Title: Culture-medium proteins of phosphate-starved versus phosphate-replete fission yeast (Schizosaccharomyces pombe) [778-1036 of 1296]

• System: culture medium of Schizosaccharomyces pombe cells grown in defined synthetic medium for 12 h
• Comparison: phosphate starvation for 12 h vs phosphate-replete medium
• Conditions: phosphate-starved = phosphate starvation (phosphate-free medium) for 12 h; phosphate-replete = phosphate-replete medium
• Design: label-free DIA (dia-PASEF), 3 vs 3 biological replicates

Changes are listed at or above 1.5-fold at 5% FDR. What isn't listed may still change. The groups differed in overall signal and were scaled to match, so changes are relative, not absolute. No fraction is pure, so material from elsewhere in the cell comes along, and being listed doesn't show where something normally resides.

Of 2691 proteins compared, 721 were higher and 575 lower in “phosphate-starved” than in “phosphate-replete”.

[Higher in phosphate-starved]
• nit2, Probable hydrolase nit2; 2.7-fold, 3/3 agree
• SPAC4D7.02c, Phosphatidylglycerol phospholipase C; 2.7-fold, 3/3 agree
• SPAC3H8.09c, Uncharacterized RNA-binding protein C3H8.09c; 2.7-fold, 3/3 agree
• SPAC3H1.02c, Uncharacterized protein C3H1.02c; 2.7-fold, 3/3 agree
• nta1, Protein N-terminal amidase; 2.7-fold, 3/3 agree
• SPCC364.07, Putative D-3-phosphoglycerate dehydrogenase; 2.7-fold, 3/3 agree
• his7, Histidine biosynthesis bifunctional protein his7; 2.7-fold, 3/3 agree
• SPAC3H8.07c, Probable prefoldin subunit 3; 2.7-fold, 3/3 agree
• gpx1, Glutathione peroxidase-like peroxiredoxin gpx1; 2.7-fold, 3/3 agree
• SPAC13C5.05c, Phosphoacetylglucosamine mutase 1; 2.7-fold, 3/3 agree
• vma1, V-type proton ATPase catalytic subunit A; 2.7-fold, 3/3 agree
• SPCC1281.03c, ER membrane protein complex subunit 4; 2.7-fold, 3/3 agree
• his5, Imidazoleglycerol-phosphate dehydratase; 2.7-fold, 3/3 agree
• big1, Protein big1; 2.6-fold, 3/3 agree
• npc2, Phosphatidylglycerol/phosphatidylinositol transfer protein; 2.6-fold, 3/3 agree
• SPAPB2C8.01, Putative cell agglutination protein SPAPB2C8.01; 2.6-fold, 3/3 agree
• SPBC17D11.08, Uncharacterized WD repeat-containing protein C17D11.08; 2.6-fold, 3/3 agree
• ret2, Coatomer subunit delta; 2.6-fold, 3/3 agree
• SPBP35G2.02, PITH domain-containing protein P35G2.02; 2.6-fold, 3/3 agree
• sdh2, Succinate dehydrogenase [ubiquinone] iron-sulfur subunit, mitochondrial; 2.6-fold, 3/3 agree
• vma2, V-type proton ATPase subunit B; 2.6-fold, 3/3 agree
• rds1, Protein rds1; 2.6-fold, 3/3 agree
• cpy1, Carboxypeptidase Y; 2.6-fold, 3/3 agree
• cpc2, Small ribosomal subunit protein RACK1; 2.6-fold, 3/3 agree
• kap123, Probable importin subunit beta-4; 2.6-fold, 3/3 agree
• imp1, Importin subunit alpha-2; 2.6-fold, 3/3 agree
• SPAC29B12.13, Uncharacterized lyase C29B12.13; 2.6-fold, 3/3 agree
• SPAPB1A11.03, FMN-dependent alpha-hydroxy acid dehydrogenase PB1A11.03; 2.6-fold, 3/3 agree
• urm1, Ubiquitin-related modifier 1; 2.6-fold, 3/3 agree
• SPBC3D6.13c, Uncharacterized protein C3D6.13c; 2.6-fold, 3/3 agree
• SPBC4F6.05c, L-type lectin-like domain-containing protein C4F6.05c; 2.6-fold, 3/3 agree
• isn1, IMP-specific 5'-nucleotidase 1; 2.6-fold, 3/3 agree
• nrk1, Nicotinamide riboside kinase; 2.6-fold, 3/3 agree
• ptr3, Ubiquitin-activating enzyme E1 1; 2.6-fold, 3/3 agree
• SPAC20G4.01, ABC transporter domain-containing protein C20G4.01; 2.5-fold, 3/3 agree
• imp2, Septation protein imp2; 2.5-fold, 3/3 agree
• car1, Arginase; 2.5-fold, 3/3 agree
• ero12, ERO1-like protein 2; 2.5-fold, 3/3 agree
• dsc3, DSC E3 ubiquitin ligase complex subunit 3; 2.5-fold, 3/3 agree
• set10, Ribosomal lysine N-methyltransferase set10; 2.5-fold, 3/3 agree
• fum1, Fumarate hydratase, mitochondrial; 2.5-fold, 3/3 agree
• nda3, Tubulin beta chain; 2.5-fold, 3/3 agree
• ntp1, Cytosolic neutral trehalase; 2.5-fold, 3/3 agree
• gcv1, Probable aminomethyltransferase, mitochondrial; 2.5-fold, 3/3 agree
• SPCC584.01c, Probable sulfite reductase [NADPH] flavoprotein component; 2.5-fold, 3/3 agree
• lys12, Homoisocitrate dehydrogenase; 2.5-fold, 3/3 agree
• hsp78, Heat shock protein 78, mitochondrial; 2.5-fold, 3/3 agree
• sec21, Probable coatomer subunit gamma; 2.5-fold, 3/3 agree
• SPAC694.04c, MYG1 protein C694.04c; 2.5-fold, 3/3 agree
• fas1, Fatty acid synthase subunit beta; 2.5-fold, 3/3 agree
• SPAC4G8.07c, tRNA (uracil(54)-C(5))-methyltransferase; 2.5-fold, 3/3 agree
• tpp2, Tripeptidyl-peptidase 2 homolog; 2.5-fold, 3/3 agree
• SPCC553.02, Putative glutamine-dependent NAD(+) synthetase; 2.5-fold, 3/3 agree
• hsp3106, Glutathione-independent glyoxalase DJ-1; 2.5-fold, 3/3 agree
• SPCC757.05c, Peptidase M20 domain-containing protein C757.05c; 2.4-fold, 3/3 agree
• SPBC29A3.07c, Splicing factor 3B subunit 6-like protein; 2.4-fold, 3/3 agree
• adg3, Probable secreted beta-glucosidase adg3; 2.4-fold, 3/3 agree
• SPAC694.03, Putative nicotinamide mononucleotide adenylyltransferase; 2.4-fold, 3/3 agree
• swo1, Heat shock protein 90 homolog; 2.4-fold, 3/3 agree
• pob3, FACT complex subunit pob3; 2.4-fold, 3/3 agree
• eft201, Elongation factor 2; 2.4-fold, 3/3 agree
• csx2, Protein csx2; 2.4-fold, 3/3 agree
• paa1, Protein phosphatase PP2A regulatory subunit A; 2.4-fold, 3/3 agree
• uch2, Ubiquitin carboxyl-terminal hydrolase 2; 2.4-fold, 3/3 agree
• hem3, Porphobilinogen deaminase; 2.4-fold, 3/3 agree
• SPAC521.03, NADP-dependent 3-hydroxy acid dehydrogenase; 2.4-fold, 3/3 agree
• SPAC17G8.06c, Dihydroxy-acid dehydratase, mitochondrial; 2.4-fold, 3/3 agree
• hht1, Histone H3.1/H3.2; 2.4-fold, 3/3 agree
• hhp1, Casein kinase I homolog hhp1; 2.4-fold, 3/3 agree
• SPBC30D10.05c, Uncharacterized oxidoreductase C30D10.05c; 2.4-fold, 3/3 agree
• SPAC1296.01c, Phosphoacetylglucosamine mutase 2; 2.4-fold, 3/3 agree
• SPCC663.08c, Uncharacterized oxidoreductase C663.08c; 2.4-fold, 3/3 agree
• gde1, Glycerophosphocholine phosphodiesterase gde1; 2.4-fold, 3/3 agree
• idp1, Probable isocitrate dehydrogenase [NADP], mitochondrial; 2.4-fold, 3/3 agree
• SPAC2E11.16c, Putative alpha,alpha-trehalose-phosphate synthase [UDP-forming] 106 kDa subunit; 2.4-fold, 3/3 agree
• toa2, Transcription initiation factor IIA subunit 2; 2.4-fold, 3/3 agree
• spt4, Transcription elongation factor spt4; 2.4-fold, 3/3 agree
• mud1, UBA domain-containing protein Mud1; 2.4-fold, 3/3 agree
• cym1, Presequence protease, mitochondrial; 2.3-fold, 3/3 agree
• SPBC12C2.11, Probable glutamine--fructose-6-phosphate aminotransferase [isomerizing]; 2.3-fold, 3/3 agree
• sxa1, Aspartic proteinase sxa1; 2.3-fold, 3/3 agree
• mug157, Meiotically up-regulated gene 157 protein; 2.3-fold, 3/3 agree
• SPAC6C3.08, Ankyrin repeat-containing protein C6C3.08; 2.3-fold, 3/3 agree
• rrb1, Ribosome assembly protein rrb1; 2.3-fold, 3/3 agree
• mug35, Meiotically up-regulated gene 35 protein; 2.3-fold, 3/3 agree
• SPAC23C11.06c, Uncharacterized protein C23C11.06c; 2.3-fold, 3/3 agree
• ura7, CTP synthase; 2.3-fold, 3/3 agree
• vac8, Vacuolar protein 8; 2.3-fold, 3/3 agree
• gmf1, Actin-depolymerizing factor gmf1; 2.3-fold, 3/3 agree
• SPAC24H6.10c, Putative phospho-2-dehydro-3-deoxyheptonate aldolase; 2.3-fold, 3/3 agree
• SPAC5H10.03, Probable phosphatase SPAC5H10.03; 2.3-fold, 3/3 agree
• SPAC16E8.17c, Succinate--CoA ligase [ADP-forming] subunit alpha, mitochondrial; 2.3-fold, 3/3 agree
• pmi40, Mannose-6-phosphate isomerase; 2.3-fold, 3/3 agree
• SPBC1703.13c, Probable mitochondrial phosphate carrier protein; 2.3-fold, 3/3 agree
• SPAC9G1.10c, Probable inositol polyphosphate 5-phosphatase C9G1.10c; 2.3-fold, 3/3 agree
• SPBC24C6.04, Probable delta-1-pyrroline-5-carboxylate dehydrogenase; 2.3-fold, 3/3 agree
• psp3, Subtilase-type proteinase psp3; 2.3-fold, 3/3 agree
• SPAC23A1.14c, Uncharacterized trans-sulfuration enzyme C23A1.14c; 2.3-fold, 3/3 agree
• SPAC6F6.11c, Putative pyridoxal kinase C6F6.11c; 2.3-fold, 3/3 agree
• SPBC115.03, Uncharacterized oxidoreductase C115.03; 2.3-fold, 3/3 agree
• gas2, 1,3-beta-glucanosyltransferase gas2; 2.3-fold, 3/3 agree
• SPCC736.13, Uncharacterized oxidoreductase C736.13; 2.3-fold, 3/3 agree
• gsk31, Protein kinase gsk31; 2.3-fold, 3/3 agree
• utr4, Enolase-phosphatase E1; 2.3-fold, 3/3 agree
• mug168, Meiotically up-regulated gene 168 protein; 2.3-fold, 3/3 agree
• sec24, Protein transport protein sec24; 2.3-fold, 3/3 agree
• elp2, Elongator complex protein 2; 2.3-fold, 3/3 agree
• SPCC23B6.01c, Oxysterol-binding protein homolog C23B6.01c; 2.3-fold, 3/3 agree
• ade5, Phosphoribosylglycinamide formyltransferase; 2.3-fold, 3/3 agree
• act2, Actin-related protein 3; 2.3-fold, 3/3 agree
• hsp104, Heat shock protein 104; 2.3-fold, 3/3 agree
• tup12, Transcriptional repressor tup12; 2.2-fold, 3/3 agree
• SPCC4B3.06c, NAD(P)H-dependent FMN reductase C4B3.06c; 2.2-fold, 3/3 agree
• wis2, 40 kDa peptidyl-prolyl cis-trans isomerase; 2.2-fold, 3/3 agree
• SPAC14C4.04, Uncharacterized protein C14C4.04; 2.2-fold, 3/3 agree
• aro1, Pentafunctional AROM polypeptide; 2.2-fold, 3/3 agree
• ape4, Aspartyl aminopeptidase 1; 2.2-fold, 3/3 agree
• exo70, Exocyst complex component exo70; 2.2-fold, 3/3 agree
• kap114, Importin subunit beta-5; 2.2-fold, 3/3 agree
• hem2, Delta-aminolevulinic acid dehydratase; 2.2-fold, 3/3 agree
• tma20, Translation machinery-associated protein 20; 2.2-fold, 3/3 agree
• ccr1, NADPH--cytochrome P450 reductase; 2.2-fold, 3/3 agree
• eif3m, Eukaryotic translation initiation factor 3 subunit M; 2.2-fold, 3/3 agree
• msc1, Multicopy suppressor of chk1 protein 1; 2.2-fold, 3/3 agree
• hus5, SUMO-conjugating enzyme ubc9; 2.2-fold, 3/3 agree
• kap104, Importin subunit beta-2; 2.2-fold, 3/3 agree
• hhf1, Histone H4; 2.2-fold, 3/3 agree
• atp2, ATP synthase subunit beta, mitochondrial; 2.2-fold, 3/3 agree
• atp1, ATP synthase subunit alpha, mitochondrial; 2.2-fold, 3/3 agree
• atg3, Autophagy-related protein 3; 2.2-fold, 3/3 agree

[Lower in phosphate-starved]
• SPBC365.04c, Uncharacterized RNA-binding protein C365.04c; 1.8-fold, 3/3 agree
• cox17, Cytochrome c oxidase copper chaperone; 1.7-fold, 3/3 agree
• sce3, Probable RNA-binding protein sce3; 1.7-fold, 3/3 agree
• SPAC17A5.10, Proline/serine-rich protein C17A5.10; 1.7-fold, 3/3 agree
• mpp6, M-phase phosphoprotein 6 homolog; 1.7-fold, 3/3 agree
• ubi1/uep1, Ubiquitin-ribosomal protein eL40A fusion protein; 1.7-fold, 3/3 agree
• nog1, Probable nucleolar GTP-binding protein 1; 1.7-fold, 3/3 agree
• SPBC18E5.07, Uncharacterized serine-rich protein C18E5.07; 1.7-fold, 3/3 agree
• SPCC594.02c, Uncharacterized protein C594.02c; 1.7-fold, 3/3 agree
• SPCC364.06, Putative nucleosome assembly protein C364.06; 1.7-fold, 3/3 agree
• tfa2, Transcription initiation factor IIE subunit beta; 1.7-fold, 3/3 agree
• pik1, Phosphatidylinositol 4-kinase pik1; 1.7-fold, 3/3 agree
• ubp7, Probable ubiquitin carboxyl-terminal hydrolase 7; 1.7-fold, 3/3 agree
• SPAC24C9.04, Uncharacterized protein C24C9.04; 1.7-fold, 3/3 agree
• vrp1, Verprolin; 1.7-fold, 3/3 agree
• pus1, tRNA pseudouridine synthase 1; 1.7-fold, 3/3 agree
• cmb1, Cytosine-containing mismatch-binding protein 1; 1.7-fold, 3/3 agree
• sup35, Eukaryotic peptide chain release factor GTP-binding subunit; 1.7-fold, 3/3 agree
• dbp2, ATP-dependent RNA helicase dbp2; 1.7-fold, 3/3 agree
• sog2, Leucine-rich repeat-containing protein sog2; 1.7-fold, 3/3 agree
• yip5, Protein YIP5; 1.7-fold, 3/3 agree
• ucp6, UBA domain-containing protein 6; 1.7-fold, 3/3 agree
• rpl3001, Large ribosomal subunit protein eL30A; 1.7-fold, 3/3 agree
• rpl3801, Large ribosomal subunit protein eL38A; 1.7-fold, 3/3 agree
• nog2, Nucleolar GTP-binding protein 2; 1.7-fold, 3/3 agree
• SPBC646.07c, Putative enoyl reductase C646.07c; 1.7-fold, 3/3 agree
• rpb5, DNA-directed RNA polymerases I, II, and III subunit RPABC1; 1.7-fold, 3/3 agree
• taf8, Transcription initiation factor TFIID subunit 8; 1.7-fold, 3/3 agree
• SPCC1450.03, Uncharacterized protein C1450.03; 1.7-fold, 3/3 agree
• exo84, Exocyst complex component exo84; 1.7-fold, 3/3 agree
• gef1, Rho guanine nucleotide exchange factor gef1; 1.7-fold, 3/3 agree
• gaf1, Transcription factor gaf1; 1.7-fold, 3/3 agree
• utp7, Probable U3 small nucleolar RNA-associated protein 7; 1.7-fold, 3/3 agree
• SPCC584.03c, RanBD1 domain-containing protein C584.03c; 1.7-fold, 3/3 agree
• SPCC794.11c, ENTH domain-containing protein C794.11c; 1.7-fold, 3/3 agree
• pus7, Multisubstrate pseudouridine synthase 7; 1.7-fold, 3/3 agree
• SPBC13E7.03c, RNA-binding protein vts1; 1.7-fold, 3/3 agree
• uvi31, UV-induced protein uvi31; 1.7-fold, 3/3 agree
• sgm1, Protein sgm1; 1.7-fold, 3/3 agree
• SPAC27F1.06c, Probable peptidyl-prolyl cis-trans isomerase C27F1.06c; 1.7-fold, 3/3 agree
• cyp9, Peptidyl-prolyl cis-trans isomerase 9; 1.7-fold, 3/3 agree
• spo12, Mitosis-specific protein spo12; 1.7-fold, 3/3 agree
• sbp1, Ran-specific GTPase-activating protein 1; 1.7-fold, 3/3 agree
• SPBC16H5.08c, Uncharacterized ABC transporter ATP-binding protein C16H5.08c; 1.7-fold, 3/3 agree
• sod1, Superoxide dismutase [Cu-Zn]; 1.7-fold, 3/3 agree
• rps1001, Small ribosomal subunit protein eS10A; 1.7-fold, 3/3 agree
• git7, Glucose-insensitive transcription protein 7; 1.7-fold, 3/3 agree
• gtp1, GTP-binding protein 1; 1.7-fold, 3/3 agree
• nup40, Nucleoporin nup40; 1.7-fold, 3/3 agree
• atf1, Transcription factor atf1; 1.7-fold, 3/3 agree
• tef101, Elongation factor 1-alpha-A; 1.7-fold, 3/3 agree
• hbs1, Elongation factor 1 alpha-like protein; 1.7-fold, 3/3 agree
• gon7, EKC/KEOPS complex subunit gon7; 1.7-fold, 3/3 agree
• prp22, Pre-mRNA-splicing factor ATP-dependent RNA helicase prp22; 1.7-fold, 3/3 agree
• SPAC25B8.19c, Zinc finger protein C25B8.19c; 1.7-fold, 3/3 agree
• kri1, Protein kri1; 1.7-fold, 3/3 agree
• mlo3, mRNA export protein mlo3; 1.7-fold, 3/3 agree
• ppn1, Endopolyphosphatase; 1.7-fold, 3/3 agree
• SPCC1235.01, Uncharacterized protein C1235.01; 1.7-fold, 3/3 agree
• dph2, 2-(3-amino-3-carboxypropyl)histidine synthase subunit 2; 1.7-fold, 3/3 agree
• SPCC162.06c, Uncharacterized protein C162.06c; 1.7-fold, 3/3 agree
• SPAC869.05c, Probable sulfate permease C869.05c; 1.7-fold, 3/3 agree
• zds1, Protein zds1; 1.6-fold, 3/3 agree
• sre1, Sterol regulatory element-binding protein 1; 1.6-fold, 3/3 agree
• mra1, Ribosomal RNA small subunit methyltransferase mra1; 1.6-fold, 3/3 agree
• did2, Vacuolar protein-sorting-associated protein 46; 1.6-fold, 3/3 agree
• SPBC4F6.12, LIM domain-containing protein C4F6.12; 1.6-fold, 3/3 agree
• SPAC4H3.01, Uncharacterized J domain-containing protein C4H3.01; 1.6-fold, 3/3 agree
• aph1, Bis(5'-nucleosyl)-tetraphosphatase [asymmetrical]; 1.6-fold, 3/3 agree
• mrd1, Multiple RNA-binding domain-containing protein 1; 1.6-fold, 3/3 agree
• SPAC24H6.13, Uncharacterized membrane protein C24H6.13; 1.6-fold, 3/3 agree
• spt2, Protein spt2; 1.6-fold, 3/3 agree
• tif32, Eukaryotic translation initiation factor 3 subunit A; 1.6-fold, 3/3 agree
• cwf20, Pre-mRNA-splicing factor cwf20; 1.6-fold, 3/3 agree
• mmi1, RNA binding exosome specificity factor Mmi1; 1.6-fold, 3/3 agree
• rba50, RNA polymerase II-associated protein rba50; 1.6-fold, 3/3 agree
• rad21, Cohesin subunit rad21; 1.6-fold, 3/3 agree
• SPBC36.11, Uncharacterized protein C36.11; 1.6-fold, 3/3 agree
• rps1002, Small ribosomal subunit protein eS10B; 1.6-fold, 3/3 agree
• taf4, Transcription initiation factor TFIID subunit 4; 1.6-fold, 3/3 agree
• coq5, 2-methoxy-6-polyprenyl-1,4-benzoquinol methylase, mitochondrial; 1.6-fold, 3/3 agree
• rps23/rps2302, Small ribosomal subunit protein uS12A; 1.6-fold, 3/3 agree
• SPAC22F8.04, Uncharacterized transporter C22F8.04; 1.6-fold, 3/3 agree
• sum2, Protein sum2; 1.6-fold, 3/3 agree
• pab2, Polyadenylate-binding protein 2; 1.6-fold, 3/3 agree
• mcm3, DNA replication licensing factor mcm3; 1.6-fold, 3/3 agree
• adn3, Adhesion defective protein 3; 1.6-fold, 3/3 agree
• tls1, Splicing factor tls1; 1.6-fold, 3/3 agree
• srp2, Pre-mRNA-splicing factor srp2; 1.6-fold, 3/3 agree
• trm141, tRNA N(3)-methylcytidine methyltransferase trm141; 1.6-fold, 3/3 agree
• rpb4, DNA-directed RNA polymerase II subunit rpb4; 1.6-fold, 3/3 agree
• SPBP16F5.05c, Ankyrin repeat-containing protein P16F5.05c; 1.6-fold, 3/3 agree
• rpc19, DNA-directed RNA polymerases I and III subunit RPAC2; 1.6-fold, 3/3 agree
• SPBC19F8.03c, ENTH domain-containing protein C19F8.03c; 1.6-fold, 3/3 agree
• SPAC8E11.05c, Uncharacterized protein C8E11.05c; 1.6-fold, 3/3 agree
• taf1, Taz1-interacting factor 1; 1.6-fold, 3/3 agree
• rpl22, Large ribosomal subunit protein eL22; 1.6-fold, 3/3 agree
• pmh1, RNA polymerase II transcription factor B subunit 3; 1.6-fold, 3/3 agree
• SPAC29B12.08, Uncharacterized protein C29B12.08; 1.6-fold, 3/3 agree
• dph1, Deubiquitination-protection protein dph1; 1.6-fold, 3/3 agree
• cip2, RNA-binding post-transcriptional regulator cip2; 1.6-fold, 3/3 agree
• noc3, Nucleolar complex-associated protein 3; 1.6-fold, 3/3 agree
• SPBC16A3.17c, Uncharacterized MFS-type transporter C16A3.17c; 1.6-fold, 3/3 agree
• ftp105, Ubp5-interacting protein ftp105; 1.6-fold, 3/3 agree
• SPBC119.15, GPN-loop GTPase 1; 1.6-fold, 3/3 agree
• ies2, INO80 complex subunit 2; 1.6-fold, 3/3 agree
• prp11, Pre-mRNA-processing ATP-dependent RNA helicase prp11; 1.6-fold, 3/3 agree
• vcx1, Vacuolar calcium ion transporter; 1.6-fold, 3/3 agree
• cue3, CUE domain-containing protein 3; 1.6-fold, 3/3 agree
• SPAC105.03c, Uncharacterized transcriptional regulatory protein C105.03c; 1.6-fold, 3/3 agree
• SPAC17A2.14, Putative metal ion transporter C17A12.14; 1.6-fold, 3/3 agree
• moe1, Eukaryotic translation initiation factor 3 subunit D; 1.6-fold, 3/3 agree
• SPAC57A7.12, Heat shock protein 70 homolog C57A7.12; 1.6-fold, 3/3 agree
• scs7, Ceramide very long chain fatty acid hydroxylase scs7; 1.6-fold, 3/3 agree
• SPBC215.01, TBC domain-containing protein C215.01; 1.6-fold, 3/3 agree
• SPAC23A1.17, SH3 domain-containing protein C23A1.17; 1.6-fold, 3/3 agree
• nsp1, Nucleoporin nsp1; 1.6-fold, 3/3 agree
• SPAC607.07c, Uncharacterized protein C607.07c; 1.6-fold, 3/3 agree
• SPCC126.11c, Uncharacterized RNA-binding protein C126.11c; 1.6-fold, 3/3 agree
• SPBC16D10.01c, Probable assembly chaperone of rpl4; 1.6-fold, 3/3 agree
• SPBC29A3.09c, Uncharacterized ABC transporter ATP-binding protein C29A3.09c; 1.6-fold, 3/3 agree
• ght8, Probable high-affinity hexose transporter ght8, mitochondrial; 1.6-fold, 3/3 agree
• adi1, Acireductone dioxygenase; 1.6-fold, 3/3 agree
• mcs4, Response regulator mcs4; 1.6-fold, 3/3 agree
• lem2, Lap-Emerin-Man domain protein 2; 1.6-fold, 3/3 agree
• duc1, DUF1769 family protein duc1; 1.6-fold, 3/3 agree
• SPAC11D3.02c, UPF0039 protein C11D3.02c; 1.6-fold, 3/3 agree
• pi067, Uncharacterized transcriptional regulatory protein C27B12.11c; 1.6-fold, 3/3 agree
• byr4, Protein byr4; 1.6-fold, 3/3 agree